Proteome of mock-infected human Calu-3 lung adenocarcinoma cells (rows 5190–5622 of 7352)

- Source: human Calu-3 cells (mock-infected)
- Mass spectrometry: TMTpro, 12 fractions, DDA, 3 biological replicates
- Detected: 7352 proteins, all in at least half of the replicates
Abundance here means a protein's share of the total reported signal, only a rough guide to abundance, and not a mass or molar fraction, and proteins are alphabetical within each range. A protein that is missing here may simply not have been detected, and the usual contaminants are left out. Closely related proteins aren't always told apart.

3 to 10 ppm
AP2-associated protein kinase 1 (AAK1); (Lyso)-N-acylphosphatidylethanolamine lipase (ABHD4); BRCA1-A complex subunit Abraxas 1 (ABRAXAS1); Beta-centractin (ACTR1B); Acylphosphatase-1 (ACYP1); Uncharacterized aarF domain-containing protein kinase 5 (ADCK5); Adhesion G-protein coupled receptor F1 (ADGRF1); Adiponectin receptor protein 1 (ADIPOR1); Protein argonaute-1 (AGO1); 1-acyl-sn-glycerol-3-phosphate acyltransferase delta (AGPAT4); Proline-rich AKT1 substrate 1 (AKT1S1); Dol-P-Man:Man(7)GlcNAc(2)-PP-Dol alpha-1,6-mannosyltransferase (ALG12); Anaphase-promoting complex subunit 4 (ANAPC4); Ankyrin repeat and MYND domain-containing protein 2 (ANKMY2); Ankyrin repeat domain-containing protein 27 (ANKRD27); AP-4 complex subunit epsilon-1 (AP4E1); AP-5 complex subunit zeta-1 (AP5Z1); DNA dC->dU-editing enzyme APOBEC-3C (APOBEC3C); Serine/threonine-protein kinase A-Raf (ARAF); Arfaptin-2 (ARFIP2); ADP-ribosylation factor-related protein 1 (ARFRP1); Arginase-2, mitochondrial (ARG2); Rho GTPase-activating protein 21 (ARHGAP21); Rho guanine nucleotide exchange factor 10 (ARHGEF10); Rho guanine nucleotide exchange factor 11 (ARHGEF11); Rho guanine nucleotide exchange factor 28 (ARHGEF28).
E3 ubiquitin-protein ligase ARIH2 (ARIH2); ADP-ribosylation factor-like protein 2-binding protein (ARL2BP); Armadillo repeat-containing protein 1 (ARMC1); Armadillo-like helical domain-containing protein 3 (ARMH3); Splicing regulator ARVCF (ARVCF); Arsenite methyltransferase (AS3MT); Abnormal spindle-like microcephaly-associated protein (ASPM); Putative Polycomb group protein ASXL2 (ASXL2); ATPase family AAA domain-containing protein 5 (ATAD5); Cyclic AMP-dependent transcription factor ATF-2 (ATF2); Plasma membrane calcium-transporting ATPase 4 (ATP2B4); Beta-1,4-galactosyltransferase 3 (B4GALT3); Transcription regulator protein BACH1 (BACH1); BRCA1-associated RING domain protein 1 (BARD1); B-cell CLL/lymphoma 7 protein family member C (BCL7C); Dehydrogenase/reductase SDR family member 6 (BDH2); BH3-interacting domain death agonist (BID); Bridge-like lipid transfer protein family member 2 (BLTP2); BLOC-1-related complex subunit 6 (BORCS6); Bromodomain-containing protein 3 (BRD3); Breast cancer metastasis-suppressor 1 (BRMS1); Peregrin (BRPF1); BSD domain-containing protein 1 (BSDC1); Butyrophilin subfamily 3 member A3 (BTN3A3); Uncharacterized protein C19orf47 (C19orf47); Uncharacterized protein C1orf159 (C1orf159).
Ashwin (C2orf49); Complement C3 (C3); Splicing factor Cactin (CACTIN); Calmodulin-regulated spectrin-associated protein 2 (CAMSAP2); Adenylyl cyclase-associated protein 2 (CAP2); Caskin-2 (CASKIN2); E3 SUMO-protein ligase CBX4 (CBX4); Coiled-coil domain-containing protein 167 (CCDC167); Coiled-coil domain-containing protein 25 (CCDC25); Coiled-coil domain-containing protein 43 (CCDC43); G2/mitotic-specific cyclin-B2 (CCNB2); Codanin-1 (CDAN1); Serine/threonine-protein kinase MRCK gamma (CDC42BPG); Cdc42 effector protein 1 (CDC42EP1); Cell division cycle-associated protein 2 (CDCA2); Cell division cycle-associated protein 3 (CDCA3); Cyclin-dependent kinase 13 (CDK13); Cyclin-dependent kinase 16 (CDK16); Cyclin-dependent kinase 17 (CDK17); Cadherin EGF LAG seven-pass G-type receptor 1 (CELSR1); Centromere protein C (CENPC); Centromere protein U (CENPU); Centrosome-associated protein 350 (CEP350); Centrosomal protein of 41 kDa (CEP41); Rab proteins geranylgeranyltransferase component A 2 (CHML); Charged multivesicular body protein 7 (CHMP7).
Chondroitin sulfate glucuronyltransferase (CHPF2); Chromatin accessibility complex protein 1 (CHRAC1); Cytosolic iron-sulfur assembly component 2B (CIAO2B); Corepressor interacting with RBPJ 1 (CIR1); H(+)/Cl(-) exchange transporter 5 (CLCN5); CKLF-like MARVEL transmembrane domain-containing protein 4 (CMTM4); Cochlin (COCH); COMM domain-containing protein 9 (COMMD9); Copine-2 (CPNE2); Copine-8 (CPNE8); Protein disulfide isomerase CRELD1 (CRELD1); Alpha-catulin (CTNNAL1); Cytoplasmic tRNA 2-thiolation protein 2 (CTU2); Cullin-7 (CUL7); Sterol 26-hydroxylase, mitochondrial (CYP27A1); DDB1- and CUL4-associated factor 16 (DCAF16); DDB1- and CUL4-associated factor 8 (DCAF8); Dynactin subunit 5 (DCTN5); Triacylglycerol hydrolase DDHD2 (DDHD2); ATP-dependent RNA helicase DDX19B (DDX19B); Probable ATP-dependent RNA helicase DDX59 (DDX59); DENN domain-containing protein 4C (DENND4C); DEP domain-containing mTOR-interacting protein (DEPTOR); Deoxyhypusine synthase (DHPS); Short-chain dehydrogenase/reductase 3 (DHRS3); Polyprenol dehydrogenase (DHRSX).
DIS3-like exonuclease 2 (DIS3L2); Disks large homolog 5 (DLG5); Distal membrane-arm assembly complex protein 2 (DMAC2); Dynamin-binding protein (DNMBP); Dedicator of cytokinesis protein 8 (DOCK8); 2-(3-amino-3-carboxypropyl)histidine synthase subunit 2 (DPH2); Dipeptidyl peptidase 8 (DPP8); Dr1-associated corepressor (DRAP1); tRNA-dihydrouridine(47) synthase [NAD(P)(+)]-like (DUS3L); EEF1A lysine methyltransferase 4 (EEF1AKMT4); EF-hand calcium-binding domain-containing protein 14 (EFCAB14); Egl nine homolog 1 (EGLN1); Elongator complex protein 2 (ELP2); Alpha-endosulfine (ENSA); Enhancer of polycomb homolog 1 (EPC1); Ephrin type-A receptor 1 (EPHA1); Epidermal growth factor receptor kinase substrate 8-like protein 3 (EPS8L3); Epithelial-stromal interaction protein 1 (EPSTI1); N-acetyltransferase ESCO1 (ESCO1); Nuclease EXOG, mitochondrial (EXOG); Fumarylacetoacetase (FAH); Protein FAM135A (FAM135A); Protein FAM8A1 (FAM8A1); F-box/LRR-repeat protein 12 (FBXL12); FHF complex subunit HOOK-interacting protein 1B (FHIP1B); FHF complex subunit HOOK interacting protein 2A (FHIP2A).
Folliculin (FLCN); Formin-like protein 2 (FMNL2); Focadhesin (FOCAD); Hepatocyte nuclear factor 3-alpha (FOXA1); Forkhead box protein P1 (FOXP1); Forkhead box protein P4 (FOXP4); Protein FRA10AC1 (FRA10AC1); Tyrosine-protein kinase FRK (FRK); GRB2-associated-binding protein 2 (GAB2); Gamma-aminobutyric acid receptor-associated protein-like 1 (GABARAPL1); Guanylate-binding protein 2 (GBP2); Intron Large complex component GCFC2 (GCFC2); Guanine deaminase (GDA); Geranylgeranyl pyrophosphate synthase (GGPS1); Glucose-induced degradation protein 8 homolog (GID8); Glycerol kinase (GK); Geminin (GMNN); Golgi reassembly-stacking protein 1 (GORASP1); Glycerol-3-phosphate acyltransferase 1, mitochondrial (GPAM); G protein pathway suppressor 2 (GPS2); G protein-coupled receptor kinase 6 (GRK6); Maleylacetoacetate isomerase (GSTZ1); G2 and S phase-expressed protein 1 (GTSE1); Gametocyte-specific factor 1 (GTSF1); E3 ISG15--protein ligase HERC5 (HERC5); Adenosine 5'-monophosphoramidase HINT3 (HINT3).
Holliday junction recognition protein (HJURP); Putative HLA class I histocompatibility antigen, alpha chain H (HLA-H); SWI/SNF-related matrix-associated actin-dependent regulator of chromatin subfamily E member 1-related (HMG20B); Heat shock protein HSP 90-alpha A2 (HSP90AA2P); Heat shock 70 kDa protein 12A (HSPA12A); Iduronate 2-sulfatase (IDS); Gamma-interferon-inducible lysosomal thiol reductase (IFI30); Interferon-induced 35 kDa protein (IFI35); Interferon-induced helicase C domain-containing protein 1 (IFIH1); Insulin-like growth factor-binding protein 7 (IGFBP7); Interleukin-17 receptor A (IL17RA); Alpha-internexin (INA); Inhibitor of growth protein 2 (ING2); Chromatin-remodeling ATPase INO80 (INO80); Inositol polyphosphate-5-phosphatase A (INPP5A); Integrator complex subunit 6 (INTS6); Interferon regulatory factor 9 (IRF9); Integrin alpha-5 (ITGA5); Transcription factor JunD (JUND); KAT8 regulatory NSL complex subunit 2 (KANSL2); KAT8 regulatory NSL complex subunit 3 (KANSL3); Histone acetyltransferase KAT2A (KAT2A); Katanin p60 ATPase-containing subunit A1 (KATNA1); Potassium channel subfamily K member 5 (KCNK5); Lysine-specific histone demethylase 2 (KDM1B); Lysine-specific demethylase 6A (KDM6A).
Kinesin light chain 3 (KLC3); Kelch domain-containing protein 4 (KLHDC4); Kelch-like protein 7 (KLHL7); Histone-lysine N-methyltransferase 2B (KMT2B); Histone-lysine N-methyltransferase 2C (KMT2C); Protein KTI12 homolog (KTI12); Ligand-dependent corepressor (LCOR); Galectin-related protein (LGALSL); Protein lin-28 homolog B (LIN28B); G-protein coupled receptor-associated protein LMBRD2 (LMBRD2); Serine/threonine-protein kinase LMTK2 (LMTK2); Leucine-rich repeat and calponin homology domain-containing protein 4 (LRCH4); Leucine-rich repeats and immunoglobulin-like domains protein 3 (LRIG3); Low-density lipoprotein receptor-related protein 6 (LRP6); Leucine-rich repeat-containing protein 14 (LRRC14); U6 snRNA-associated Sm-like protein LSm1 (LSM1); Leucine zipper transcription factor-like protein 1 (LZTFL1); Leucine zipper putative tumor suppressor 2 (LZTS2); Mitochondrial assembly of ribosomal large subunit protein 1 (MALSU1); Dual specificity mitogen-activated protein kinase kinase 7 (MAP2K7); Mitogen-activated protein kinase kinase kinase 1 (MAP3K1); Mitogen-activated protein kinase 9 (MAPK9); MAP kinase-activated protein kinase 3 (MAPKAPK3); Nucleotidyltransferase MB21D2 (MB21D2); Membrane-bound glycerophospholipid O-acyltransferase 2 (MBOAT2); Membrane-bound transcription factor site-1 protease (MBTPS1).
Mediator of RNA polymerase II transcription subunit 13 (MED13); tRNA (guanine-N(7)-)-methyltransferase (METTL1); tRNA N(3)-cytidine methyltransferase METTL2B (METTL2B); Major facilitator superfamily domain-containing protein 3 (MFSD3); Sodium-dependent glucose transporter 1 (MFSD4B); Beta-1,4-mannosyl-glycoprotein 4-beta-N-acetylglucosaminyltransferase (MGAT3); Mesoderm induction early response protein 1 (MIER1); Mitoguardin 1 (MIGA1); Mis18-binding protein 1 (MIS18BP1); Molybdenum cofactor biosynthesis protein 1 (MOCS1); Molybdopterin synthase catalytic subunit (MOCS2); MRG/MORF4L-binding protein (MRGBP); rRNA methyltransferase 2, mitochondrial (MRM2); Protein misato homolog 1 (MSTO1); Cytochrome c oxidase subunit 1 (MT-CO1); Transcription termination factor 3, mitochondrial (MTERF3); Mitochondrial fission regulator 1 (MTFR1); 5-taurinomethyluridine-[tRNA] synthase subunit MTO1, mitochondrial (MTO1); Methionine synthase reductase (MTRR); Mitochondrial ubiquitin ligase activator of NFKB 1 (MUL1); Myeloid differentiation primary response protein MyD88 (MYD88); N-alpha-acetyltransferase 16, NatA auxiliary subunit (NAA16); N-alpha-acetyltransferase 30 (NAA30); Glutamine-dependent NAD(+) synthetase (NADSYN1); H/ACA ribonucleoprotein complex non-core subunit NAF1 (NAF1); Arylamine N-acetyltransferase 1 (NAT1).
Bifunctional heparan sulfate N-deacetylase/N-sulfotransferase 1 (NDST1); Protein NEDD1 (NEDD1); Nuclear factor 1 C-type (NFIC); Nuclear transcription factor Y subunit beta (NFYB); Uncharacterized protein NKAPD1 (NKAPD1); NF-kappa-B inhibitor-interacting Ras-like protein 2 (NKIRAS2); Nucleoside diphosphate kinase homolog 7 (NME7); Nicotinamide/nicotinic acid mononucleotide adenylyltransferase 1 (NMNAT1); Nuclear receptor subfamily 2 group F member 6 (NR2F6); Bis(5'-nucleosyl)-tetraphosphatase [asymmetrical] (NUDT2); Mitochondrial coenzyme A diphosphatase NUDT8 (NUDT8); NTF2-related export protein 1 (NXT1); 2'-5'-oligoadenylate synthase 2 (OAS2); Calcium release-activated calcium channel protein 1 (ORAI1); ORM1-like protein 2 (ORMDL2); tRNA N6-adenosine threonylcarbamoyltransferase (OSGEP); Deubiquitinase OTUD6B (OTUD6B); Pericentrin (PCNT); [Pyruvate dehydrogenase (acetyl-transferring)] kinase isozyme 1, mitochondrial (PDK1); Plasmanylethanolamine desaturase 1 (PEDS1); Peroxisome assembly protein 26 (PEX26); Peroxisomal ATPase PEX6 (PEX6); Prefoldin subunit 5 (PFDN5); Polyhomeotic-like protein 3 (PHC3); PHD finger protein 10 (PHF10); Pleckstrin homology-like domain family B member 1 (PHLDB1).
Phosphatidylinositol 4-kinase beta (PI4KB); GPI ethanolamine phosphate transferase 1 (PIGN); Phosphatidylserine decarboxylase proenzyme, mitochondrial (PISD); Membrane-associated phosphatidylinositol transfer protein 1 (PITPNM1); Polycystin-2 (PKD2); Plakophilin-1 (PKP1); Pleckstrin homology domain-containing family A member 1 (PLEKHA1); Patatin-like phospholipase domain-containing protein 2 (PNPLA2); Protein O-glucosyltransferase 1 (POGLUT1); DNA polymerase beta (POLB); DNA-directed RNA polymerases I and III subunit RPAC2 (POLR1D); DNA-directed RNA polymerases I, II, and III subunit RPABC2 (POLR2F); DNA-directed RNA polymerase II subunit RPB9 (POLR2I); DNA-directed RNA polymerase II subunit RPB11-a (POLR2J); DNA-directed RNA polymerase III subunit RPC3 (POLR3C); Nuclear envelope pore membrane protein POM 121C (POM121C); Protein O-linked-mannose beta-1,4-N-acetylglucosaminyltransferase 2 (POMGNT2); Proteasome maturation protein (POMP); Serum paraoxonase/lactonase 3 (PON3); Calcineurin subunit B type 1 (PPP3R1); Inactive tyrosine-protein kinase PRAG1 (PRAG1); PRKR-interacting protein 1 (PRKRIP1); Protein arginine N-methyltransferase 7 (PRMT7); Pre-mRNA-splicing factor 38A (PRPF38A); Protein PRR14L (PRR14L); Exopolyphosphatase PRUNE1 (PRUNE1).
Prostamide/prostaglandin F synthase (PRXL2B); Proteasome assembly chaperone 3 (PSMG3); Polypyrimidine tract-binding protein 2 (PTBP2); Phosphatidylserine synthase 2 (PTDSS2); Prostaglandin reductase 2 (PTGR2); Protein tyrosine phosphatase type IVA 2 (PTP4A2); Tyrosine-protein phosphatase non-receptor type 13 (PTPN13); Receptor-type tyrosine-protein phosphatase beta (PTPRB); Peptidyl-tRNA hydrolase (PTRH1); tRNA pseudouridine synthase Pus10 (PUS10); Pygopus homolog 2 (PYGO2); Glutamine and serine-rich protein 1 (QSER1); Rab5 GDP/GTP exchange factor (RABGEF1); Cell cycle checkpoint protein RAD17 (RAD17); RAD51-associated protein 1 (RAD51AP1); Ran-binding protein 6 (RANBP6); Ras GTPase-activating protein nGAP (RASAL2); Putative ribosome-binding factor A, mitochondrial (RBFA); ATP-dependent DNA helicase Q5 (RECQL5); RELT-like protein 1 (RELL1); Regucalcin (RGN); Inactive rhomboid protein 2 (RHBDF2); Rho family-interacting cell polarization regulator 1 (RIPOR1); Ribonuclease H2 subunit C (RNASEH2C); E3 ubiquitin-protein ligase RNF128 (RNF128); E3 ubiquitin-protein ligase RNF170 (RNF170).
E3 ubiquitin-protein ligase RNF220 (RNF220); Ribosomal protein eL42-like (RPL36AL); Ras-related GTP-binding protein A (RRAGA); Arginine/serine-rich coiled-coil protein 2 (RSRC2); AP-4 complex accessory subunit RUSC1 (RUSC1); Protein Smaug homolog 1 (SAMD4A); Protein Smaug homolog 2 (SAMD4B); Sterol regulatory element-binding protein cleavage-activating protein (SCAP); Stearoyl-CoA desaturase 5 (SCD5); Sex comb on midleg-like protein 2 (SCML2); Secernin-2 (SCRN2); Syndecan-1 (SDC1); Methanethiol oxidase (SELENBP1); Ethanolaminephosphotransferase 1 (SELENOI); Selenoprotein K (SELENOK); Sentrin-specific protease 1 (SENP1); Plasma serine protease inhibitor (SERPINA5); Glia-derived nexin (SERPINE2); SH3 domain-binding protein 5-like (SH3BP5L); SH3 domain-containing YSC84-like protein 1 (SH3YL1); Sialate O-acetylesterase (SIAE); Serine/threonine-protein kinase SIK3 (SIK3); SUMO-interacting motif-containing protein 1 (SIMC1); NAD-dependent protein deacetylase sirtuin-2 (SIRT2); MFS-type transporter SLC18B1 (SLC18B1); Excitatory amino acid transporter 1 (SLC1A3).
Neutral amino acid transporter A (SLC1A4); Sodium-dependent phosphate transporter 1 (SLC20A1); Solute carrier family 35 member E1 (SLC35E1); Solute carrier family 35 member F2 (SLC35F2); Sodium-coupled neutral amino acid transporter 4 (SLC38A4); Cationic amino acid transporter 2 (SLC7A2); Probable RNA polymerase II nuclear localization protein SLC7A6OS (SLC7A6OS); Sodium/hydrogen exchanger 1 (SLC9A1); Solute carrier organic anion transporter family member 3A1 (SLCO3A1); Mothers against decapentaplegic homolog 2 (SMAD2); Mothers against decapentaplegic homolog 5 (SMAD5); Nonsense-mediated mRNA decay factor SMG5 (SMG5); Nonsense-mediated mRNA decay factor SMG9 (SMG9); Sorting nexin-13 (SNX13); Sorbin and SH3 domain-containing protein 2 (SORBS2); Transcription factor Sp6 (SP6); Protein Spindly (SPDL1); Testican-2 (SPOCK2); Steroid receptor RNA activator 1 (SRA1); SLIT-ROBO Rho GTPase-activating protein 1 (SRGAP1); SLIT-ROBO Rho GTPase-activating protein 2 (SRGAP2); SRSF protein kinase 2 (SRPK2); Serine racemase (SRR); Sulfiredoxin-1 (SRXN1); Serine/threonine-protein kinase 38-like (STK38L); Small ubiquitin-related modifier 3 (SUMO3).
Pre-mRNA-splicing factor SYF2 (SYF2); Synaptojanin-2 (SYNJ2); Synaptotagmin-like protein 2 (SYTL2); TGF-beta-activated kinase 1 and MAP3K7-binding protein 2 (TAB2); Transcriptional adapter 2-beta (TADA2B); Transcription initiation factor TFIID subunit 5 (TAF5); TAF5-like RNA polymerase II p300/CBP-associated factor-associated factor 65 kDa subunit 5L (TAF5L); TBC1 domain family member 10A (TBC1D10A); TBC1 domain family member 10B (TBC1D10B); TBC1 domain family member 20 (TBC1D20); TBC1 domain family member 8B (TBC1D8B); Transcription factor AP-2 gamma (TFAP2C); Tissue factor pathway inhibitor 2 (TFPI2); TGF-beta receptor type-1 (TGFBR1); Transforming growth factor-beta receptor-associated protein 1 (TGFBRAP1); tRNA (32-2'-O)-methyltransferase regulator THADA (THADA); Complex I assembly factor TIMMDC1, mitochondrial (TIMMDC1); Transducin-like enhancer protein 1 (TLE1); Translation machinery-associated protein 16 (TMA16); Protein TMED8 (TMED8); Transmembrane protein 131 (TMEM131); Transmembrane protein 160 (TMEM160); Transmembrane protein 161B (TMEM161B); Transmembrane protein 164 (TMEM164); Transmembrane protein 179B (TMEM179B); Transmembrane protein 51 (TMEM51).
Tumor necrosis factor receptor superfamily member 11A (TNFRSF11A); TraB domain-containing protein (TRABD); Trafficking protein particle complex subunit 12 (TRAPPC12); Trafficking protein particle complex subunit 8 (TRAPPC8); E3 ubiquitin-protein ligase TRIM71 (TRIM71); Tetraspanin-4 (TSPAN4); Tetratricopeptide repeat protein 5 (TTC5); Thioredoxin domain-containing protein 15 (TXNDC15); Thioredoxin-like protein 4B (TXNL4B); Ubiquitin-associated protein 1 (UBAP1); Ubiquitin-conjugating enzyme E2 E1 (UBE2E1); UDP-glucuronosyltransferase 2A3 (UGT2A3); Ubiquitin carboxyl-terminal hydrolase 16 (USP16); Ubiquitin carboxyl-terminal hydrolase 30 (USP30); Ubiquitin carboxyl-terminal hydrolase 33 (USP33); Deubiquitinating protein VCPIP1 (VCPIP1); Very low-density lipoprotein receptor (VLDLR); Vacuolar protein sorting-associated protein 37A (VPS37A); Vacuolar protein sorting-associated protein 37B (VPS37B); V-set and immunoglobulin domain-containing protein 10 (VSIG10); von Willebrand factor A domain-containing protein 1 (VWA1); WW domain-binding protein 2 (WBP2); WD repeat-containing protein 41 (WDR41); WD repeat-containing protein 44 (WDR44); WD repeat-containing protein 81 (WDR81); WD repeat-containing protein 89 (WDR89).
E3 ubiquitin-protein ligase XIAP (XIAP); Xylulose kinase (XYLB); Xylosyltransferase 2 (XYLT2); Splicing factor YJU2 (YJU2); E3 SUMO-protein ligase ZBED1 (ZBED1); Zinc finger and BTB domain-containing protein 7A (ZBTB7A); Zinc finger CCHC domain-containing protein 3 (ZCCHC3); Zinc finger C3H1 domain-containing protein (ZFC3H1); Abscission/NoCut checkpoint regulator (ZFYVE19); Zinc finger protein 280C (ZNF280C); Zinc finger protein 318 (ZNF318); Zinc finger protein 384 (ZNF384); Zinc finger protein 532 (ZNF532); Zinc finger protein 629 (ZNF629); Zinc finger protein 800 (ZNF800); Zinc-regulated GTPase metalloprotein activator 1B (ZNG1B); Outer kinetochore KNL1 complex subunit ZWINT (ZWINT).